# CLG1, PHO85 cyclin CLG1 in Saccharomyces cerevisiae

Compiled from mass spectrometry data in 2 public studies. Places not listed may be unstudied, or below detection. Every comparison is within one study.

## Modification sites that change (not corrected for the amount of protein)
S431 phosphorylation (P35190): Saccharomyces cerevisiae cells grown in synthetic dextrose complete medium | rim15 deletion vs wild type, both treated with rapamycin for 1 h | 6.9-fold lower (n=3)
S431 phosphorylation (P35190): Saccharomyces cerevisiae cells grown in synthetic dextrose complete medium | rapamycin for 1 h vs untreated, in npr1 deletion cells | 1.7-fold higher (n=3)
S431 phosphorylation (P35190): Saccharomyces cerevisiae wild-type cells grown in synthetic dextrose complete medium | nitrogen starvation vs exponential growth, wild type | 6.5-fold lower (n=6)